# Amino acids and biogenic amines in a pooled human plasma reference material

This is a pooled human blood plasma prepared as a shared reference material for checking how consistently laboratories measure metabolites. Aliquots were derivatized with phenylisothiocyanate and measured with a commercial targeted kit that quantifies amino acids and biogenic amines by LC-MS in multiple-reaction-monitoring mode against calibration standards.

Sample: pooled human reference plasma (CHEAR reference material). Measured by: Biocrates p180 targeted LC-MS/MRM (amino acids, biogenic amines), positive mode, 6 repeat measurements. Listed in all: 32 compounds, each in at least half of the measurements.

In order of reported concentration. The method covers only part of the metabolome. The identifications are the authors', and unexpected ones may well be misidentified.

| metabolite | seen in |
| --- | --- |
| Alanine | 6/6 |
| Glutamine | 6/6 |
| Glycine | 6/6 |
| Proline | 6/6 |
| Valine | 6/6 |
| Glutamic acid | 6/6 |
| Lysine | 6/6 |
| Leucine | 6/6 |
| Threonine | 6/6 |
| Serine | 6/6 |
| Arginine | 6/6 |
| Histidine | 6/6 |
| Ornithine | 6/6 |
| Isoleucine | 6/6 |
| Creatinine | 6/6 |
| Tyrosine | 6/6 |
| Phenylalanine | 6/6 |
| Tryptophan | 6/6 |
| Taurine | 6/6 |
| Citrulline | 6/6 |
| Methionine | 6/6 |
| Asparagine | 6/6 |
| trans-4-Hydroxyproline | 6/6 |
| Aspartic acid | 6/6 |
| Kynurenine | 6/6 |
| N-Acetylornithine | 6/6 |
| 2-Aminoadipic acid | 6/6 |
| SDMA | 6/6 |
| Methionine sulfoxide | 6/6 |
| ADMA | 6/6 |
| Spermidine | 5/6 |
| Spermine | 6/6 |

Alanine, glutamine and glycine lead, followed by proline, valine and glutamic acid. Modified arginines (ADMA, SDMA) and polyamines such as spermidine and spermine sit at trace levels. Glutamate and aspartate in plasma are sensitive to handling and storage, so their levels in a reference pool may not match freshly drawn blood.